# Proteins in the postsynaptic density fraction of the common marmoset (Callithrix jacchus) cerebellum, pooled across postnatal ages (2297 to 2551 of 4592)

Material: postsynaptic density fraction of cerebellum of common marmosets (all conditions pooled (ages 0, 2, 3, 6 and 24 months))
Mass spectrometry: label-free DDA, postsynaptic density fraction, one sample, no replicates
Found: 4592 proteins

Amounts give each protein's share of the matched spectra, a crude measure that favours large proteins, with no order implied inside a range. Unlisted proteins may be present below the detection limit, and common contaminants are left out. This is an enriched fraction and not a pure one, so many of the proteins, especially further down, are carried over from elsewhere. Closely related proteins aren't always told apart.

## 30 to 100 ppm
gene or accession	protein
gi1060932827	taperin
gi1060935118	solute carrier family 25 member 51 isoform X1
gi1060935650	rab GTPase-activating protein 1 isoform X1
gi1060937298	LOW QUALITY PROTEIN: TRIO and F-actin-binding protein
gi1060938559	semaphorin-6D isoform X1
gi1060938653	ubiquitin carboxyl-terminal hydrolase 8 isoform X1
gi1060939497	trafficking protein particle complex subunit 6B isoform X1
gi1060939723	glia maturation factor beta
gi1060939888	ras-related protein Rab-15
gi1060940019	signal-induced proliferation-associated 1-like protein 1 isoform X1
gi1060940872	secretory carrier-associated membrane protein 5
gi1060941520	FXYD domain-containing ion transport regulator 6 isoform X1
gi1060942112	LOW QUALITY PROTEIN: metabotropic glutamate receptor 5
gi1060942137	NADP-dependent malic enzyme, mitochondrial isoform X1
gi1060942454	LOW QUALITY PROTEIN: pleckstrin homology domain-containing family B member 1
gi1060943237	RNA cytidine acetyltransferase
gi1060944409	39S ribosomal protein L21, mitochondrial isoform X1
gi1060944424	liprin-alpha-1 isoform X1
gi1060946391	phosphorylase b kinase gamma catalytic chain, liver/testis isoform
gi1060946872	dnaJ homolog subfamily C member 9
gi1060947920	leucine-rich repeat protein SHOC-2
gi1060948129	sideroflexin-4
gi1060950647	small nuclear ribonucleoprotein Sm D1 isoform X1
gi1060952486	regulator of microtubule dynamics protein 2 isoform X1
gi1060952534	striatin isoform X1
gi1060953070	arf-GAP with SH3 domain, ANK repeat and PH domain-containing protein 2
gi1060954545	protein kinase C delta type
gi1060954700	PX domain-containing protein kinase-like protein isoform X1
gi1060956077	regulator of G-protein signaling 20 isoform X2
gi1060956305	COP9 signalosome complex subunit 5 isoform X1
gi1060956473	28S ribosomal protein S28, mitochondrial isoform X1
gi1060956639	pyruvate dehyrogenase phosphatase catalytic subunit 1 isoform X1
gi1060956953	uncharacterized protein LOC100414591
gi1060957577	phospholipase D1
gi1060959474	60 kDa SS-A/Ro ribonucleoprotein isoform X1
gi1060960932	rab3 GTPase-activating protein non-catalytic subunit isoform X2
gi1060961769	protein ELYS isoform X1
gi1060962819	serine/threonine-protein kinase LMTK2 isoform X1
gi1060966136	unconventional myosin-X isoform X1
gi1060967779	ubiquitin carboxyl-terminal hydrolase CYLD isoform X1
gi1060968123	uncharacterized protein KIAA0513 homolog
gi1060971831	nuclear pore glycoprotein p62
gi1060974427	hepatoma-derived growth factor-related protein 2 isoform X1
gi1060978659	fibrinogen gamma chain
gi1060979910	H/ACA ribonucleoprotein complex subunit 1 isoform X1
gi1060980669	mitogen-activated protein kinase 10 isoform X1
gi1060982462	arf-GAP with Rho-GAP domain, ANK repeat and PH domain-containing protein 2
gi1060983418	complexin-1
gi1060984328	adenylyl cyclase-associated protein 2
gi1060989287	dimethyladenosine transferase 1, mitochondrial
gi1060992742	monoacylglycerol lipase ABHD12 isoform X1
gi1060994934	myosin-10 isoform X3
gi1060997842	luc7-like protein 3 isoform X1
gi1060998841	26S proteasome non-ATPase regulatory subunit 12 isoform X1
gi1061000640	microtubule-associated tumor suppressor candidate 2
gi1061006381	insulin-like growth factor-binding protein 5
gi1061007328	SH3 domain-binding protein 4
gi1061008114	alkaline phosphatase, tissue-nonspecific isozyme isoform X1
gi1061008910	FERM domain-containing protein 4A
gi1061009873	espin
gi1061012827	LOW QUALITY PROTEIN: synaptotagmin-6
gi1061013528	epidermal growth factor receptor
gi1061016774	alpha-globin transcription factor CP2 isoform X1
gi1061016916	mitogen-activated protein kinase kinase kinase 12 isoform X1
gi1061018736	partner of Y14 and mago
gi1061020652	neuronal migration protein doublecortin isoform X1
gi296189127	exosome complex exonuclease RRP44 isoform X1
gi296189981	ras-related GTP-binding protein A
gi296190650	V-type proton ATPase subunit G 1
gi296190693	26S proteasome non-ATPase regulatory subunit 5 isoform X1
gi296191840	galectin-1
gi296191932	probable Xaa-Pro aminopeptidase 3 isoform X1
gi296192233	syntaxin-1A isoform X1
gi296193897	dmX-like protein 1 isoform X3
gi296194581	superkiller viralicidic activity 2-like 2
gi296195360	fibrinogen beta chain
gi296195362	pleiotropic regulator 1 isoform X1
gi296195490	GRB2-associated-binding protein 1 isoform X1
gi296196351	ankyrin repeat domain-containing protein 17 isoform X1
gi296196473	DNA-directed RNA polymerase II subunit RPB2 isoform X1
gi296196805	Kv channel-interacting protein 4 isoform X1
gi296197447	eukaryotic translation elongation factor 1 epsilon-1 isoform X1
gi296197571	tripartite motif-containing protein 26
gi296198734	probable arginine--tRNA ligase, mitochondrial isoform X1
gi296199481	regulator of G-protein signaling 17
gi296199599	mitochondrial pyruvate carrier 1 isoform X2
gi296199786	adenosylhomocysteinase isoform X1
gi296199982	NSFL1 cofactor p47 isoform X1
gi296200613	nuclear receptor coactivator 5 isoform X2
gi296201692	glycylpeptide N-tetradecanoyltransferase 1 isoform X1
gi296202488	39S ribosomal protein L27, mitochondrial isoform X1
gi296204548	cytochrome b reductase 1 isoform X1
gi296205193	uncharacterized protein C2orf47 homolog, mitochondrial
gi296206670	nicotinamide/nicotinic acid mononucleotide adenylyltransferase 1
gi296207043	serine/arginine-rich splicing factor 10 isoform X1
gi296207071	chloride intracellular channel protein 4 isoform X2
gi296207300	nucleolar protein of 40 kDa
gi296207378	tyrosine--tRNA ligase, cytoplasmic isoform X1
gi296207485	trafficking protein particle complex subunit 3 isoform X1
gi296207885	UMP-CMP kinase isoform X1
gi296208176	cAMP-specific 3',5'-cyclic phosphodiesterase 4B isoform X2
gi296208482	DBIRD complex subunit ZNF326 isoform X1
gi296208783	putative RNA-binding protein 15
gi296211966	SAP domain-containing ribonucleoprotein isoform X2
gi296212580	ubiquitin-conjugating enzyme E2 N isoform X1
gi296212608	methionine aminopeptidase 2
gi296213121	malectin isoform X1
gi296214307	lysophospholipid acyltransferase LPCAT4
gi296215138	proteasome subunit alpha type-3 isoform X1
gi296215450	RNA-binding protein 25
gi296215534	transmembrane emp24 domain-containing protein 10
gi296215803	ATP-dependent RNA helicase DDX24
gi296216572	dolichyl-diphosphooligosaccharide--protein glycosyltransferase subunit STT3A
gi296216730	contactin-5
gi296216841	putative N-acetylated-alpha-linked acidic dipeptidase isoform X1
gi296217056	signal peptidase complex subunit 2
gi296220521	ATP-dependent RNA helicase DDX50 isoform X1
gi296223341	charged multivesicular body protein 3
gi296224030	mitogen-activated protein kinase kinase kinase kinase 3 isoform X1
gi296225164	NADH dehydrogenase [ubiquinone] 1 alpha subcomplex assembly factor 3
gi296225487	DCC-interacting protein 13-alpha
gi296226616	deubiquitinating protein VCIP135
gi296226887	type 2 phosphatidylinositol 4,5-bisphosphate 4-phosphatase
gi296227675	importin subunit alpha-3
gi296228347	EPM2A-interacting protein 1
gi296229558	actin-related protein 2/3 complex subunit 5
gi296229617	syntaxin-6
gi296230303	signal recognition particle 9 kDa protein
gi296230420	prosaposin receptor GPR37L1
gi296231418	sphingomyelin phosphodiesterase 3
gi296231730	ER membrane protein complex subunit 8 isoform X1
gi296232048	superoxide dismutase
gi296233029	
gi296233707	26S proteasome non-ATPase regulatory subunit 8
gi296234066	apolipoprotein E
gi296234171	serine/threonine-protein phosphatase 5 isoform X1
gi326368250	guanine nucleotide-binding protein G(I)/G(S)/G(O) subunit gamma-10
gi390458357	serine/threonine-protein phosphatase 6 catalytic subunit
gi390463582	CDK5 regulatory subunit-associated protein 3 isoform X1
gi390463906	ras-related C3 botulinum toxin substrate 3 isoform X1
gi390467972	palmitoyltransferase ZDHHC17 isoform X1
gi390468777	ER membrane protein complex subunit 7
gi390476430	COX assembly mitochondrial protein homolog isoform X2
gi390476669	26S proteasome non-ATPase regulatory subunit 4 isoform X5
gi390477127	LOW QUALITY PROTEIN: kinesin-associated protein 3
gi390477658	tripartite motif-containing protein 67 isoform X2
gi532204521	ketosamine-3-kinase
gi532204843	MAGUK p55 subfamily member 5 isoform 1
gi532205955	glycine--tRNA ligase precursor
gi532213313	G-protein coupled receptor-associated sorting protein 1
gi532213823	cysteine-rich protein 2 isoform 1
gi532214985	ubiquitin-conjugating enzyme E2 O
gi532217105	short transient receptor potential channel 3 isoform a
gi532277482	protein FAM91A1
gi532279186	long-chain-fatty-acid--CoA ligase ACSBG1 isoform 1
gi532279514	fumarylacetoacetate hydrolase domain-containing protein 2A
gi532279836	60S ribosomal protein L29
gi532283964	reticulon-3 isoform e
gi532288306	transaldolase
gi532289174	MAGUK p55 subfamily member 3
gi532289338	5'-AMP-activated protein kinase subunit gamma-2 isoform a
gi532289440	kalirin isoform 1
gi532289654	quinone oxidoreductase isoform a
gi532330999	phosphofurin acidic cluster sorting protein 2 isoform 1
gi532331219	putative aminopeptidase NPEPL1 isoform 1
gi532332439	heat shock protein 75 kDa, mitochondrial isoform 1 precursor
gi532333159	la-related protein 4B
gi532338109	vacuolar protein sorting-associated protein 13A isoform A
gi532346261	protein furry homolog-like
gi532348537	cathepsin B preproprotein
gi532348689	C9orf30-TMEFF1 fusion protein
gi532439107	28S ribosomal protein S6, mitochondrial
gi532443583	fatty aldehyde dehydrogenase isoform 1
gi532443671	vasodilator-stimulated phosphoprotein
gi532446439	MAP/microtubule affinity-regulating kinase 4 isoform 2
gi532448865	CAP-Gly domain-containing linker protein 1 isoform c
gi532451891	U4/U6.U5 tri-snRNP-associated protein 1
gi532502534	calpain-5
gi532504463	cytochrome C oxidase assembly factor 3 homolog, mitochondrial
gi532506154	isobutyryl-CoA dehydrogenase, mitochondrial
gi532506595	endophilin-A2 isoform 1
gi532507261	nexilin isoform 1
gi532508207	cystatin-B
gi532508982	CCR4-NOT transcription complex subunit 10 isoform 1
gi532510343	vacuolar protein sorting-associated protein 28 homolog isoform 1
gi532512196	histone deacetylase 2
gi532513268	cytohesin-3
gi532513274	hamartin isoform 3
gi532513956	FAD-linked sulfhydryl oxidase ALR
gi532514788	delta-1-pyrroline-5-carboxylate dehydrogenase, mitochondrial isoform a precursor
gi532515180	nucleoporin NUP188 homolog
gi532517112	aspartyl/asparaginyl beta-hydroxylase isoform l
gi532517230	serine/threonine-protein phosphatase 6 regulatory subunit 2 isoform 1
gi532520468	ras-related protein Rab-4B
gi532521172	cAMP-dependent protein kinase catalytic subunit alpha isoform 1
gi532522194	chloride transport protein 6 isoform 1
gi532523134	glutamate receptor 3 isoform 1 precursor
gi532524710	E3 ubiquitin-protein ligase Itchy homolog isoform 2
gi675642653	aminoacyl tRNA synthase complex-interacting multifunctional protein 2 isoform X1
gi675642947	LOW QUALITY PROTEIN: rRNA/tRNA 2'-O-methyltransferase fibrillarin-like protein 1
gi675645072	band 4.1-like protein 4A isoform X1
gi675645703	beta-centractin
gi675645740	F-BAR domain only protein 2 isoform X1
gi675648277	hydroxyacyl-coenzyme A dehydrogenase, mitochondrial
gi675651458	translocon-associated protein subunit alpha isoform X1
gi675655428	eukaryotic translation initiation factor 6
gi675659914	beta-arrestin-2 isoform X1
gi675663254	homer protein homolog 2 isoform X1
gi675663802	pyruvate dehydrogenase (acetyl-transferring) kinase isozyme 1, mitochondrial
gi675664073	26S proteasome non-ATPase regulatory subunit 14
gi675666288	EF-hand domain-containing protein D1
gi675667744	LOW QUALITY PROTEIN: 1-phosphatidylinositol 4,5-bisphosphate phosphodiesterase eta-2
gi675667938	eukaryotic translation initiation factor 1A, X-chromosomal-like
gi675668398	F-actin-capping protein subunit beta isoform X2
gi675668789	SH3 domain-binding glutamic acid-rich-like protein 3
gi675670565	adenylate kinase 4, mitochondrial isoform X1
gi675671895	pre-mRNA-splicing factor SPF27
gi675672213	mammalian ependymin-related protein 1
gi675674223	ATP-binding cassette sub-family F member 2
gi675674452	protein disulfide-isomerase A4
gi675677511	probable 28S rRNA (cytosine(4447)-C(5))-methyltransferase isoform X1
gi675680768	mitochondrial inner membrane protease ATP23 homolog isoform X1
gi675682271	small nuclear ribonucleoprotein F
gi675682375	ankyrin repeat and sterile alpha motif domain-containing protein 1B isoform X1
gi675685074	LOW QUALITY PROTEIN: vacuolar protein sorting-associated protein 13C
gi675685729	D-glucuronyl C5-epimerase
gi675688108	ER membrane protein complex subunit 4 isoform X1
gi675689084	dehydrogenase/reductase SDR family member 1 isoform X1
gi675690079	fermitin family homolog 2 isoform X1
gi675691148	synaptojanin-2-binding protein
gi675693521	exophilin-5 isoform X1
gi675697662	hemoglobin subunit gamma
gi675699452	T-complex protein 11-like protein 1 isoform X1
gi675701716	isoaspartyl peptidase/L-asparaginase-like
gi675702768	ras-related protein Rab-1B
gi675706968	dnaJ homolog subfamily C member 8-like
gi675707643	heterogeneous nuclear ribonucleoprotein F
gi675708315	redox-regulatory protein FAM213A isoform X1
gi675708690	serine/threonine-protein phosphatase 2B catalytic subunit beta isoform isoform X1
gi675710443	opalin isoform X1
gi675710503	MMS19 nucleotide excision repair protein homolog
gi675716000	E3 ubiquitin-protein ligase MIB1
gi675720779	STAM-binding protein isoform X1
gi675721084	small nuclear ribonucleoprotein G isoform X1
gi675721943	girdin isoform X1
gi675723565	zinc finger protein 512 isoform X1
gi675725023	protein TSSC1 isoform X2
gi675741708	28S ribosomal protein S17, mitochondrial
gi675742165	WD repeat-containing protein 61 isoform X3
gi675750539	cytochrome c oxidase assembly factor 6 homolog isoform X1
gi675750811	T-cell immunomodulatory protein
gi675754098	charged multivesicular body protein 2b isoform X1
gi675762500	transmembrane protein 160
gi675763240	potassium voltage-gated channel subfamily C member 3
gi675769377	leucine-rich repeat and calponin homology domain-containing protein 2 isoform X1